**Drosophila melanogaster mRpL34, Large ribosomal subunit protein bL34m [Q0E959]**

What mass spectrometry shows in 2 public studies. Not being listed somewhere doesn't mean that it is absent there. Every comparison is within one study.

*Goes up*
- heterozygous atg2 mutation vs mtDNA mutator alone — whole third instar Drosophila melanogaster larvae — 2.1-fold (n=4)
- heterozygous dilp1 mutation vs mtDNA mutator alone — whole third instar Drosophila melanogaster larvae — 2-fold (n=4)
- heterozygous tim14 mutation vs mtDNA mutator alone — whole third instar Drosophila melanogaster larvae — 2.4-fold (n=4)

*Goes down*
- P. entomophila infection (16 h) vs uninfected — dissected guts of adult female Drosophila melanogaster — 1.5-fold (n=5)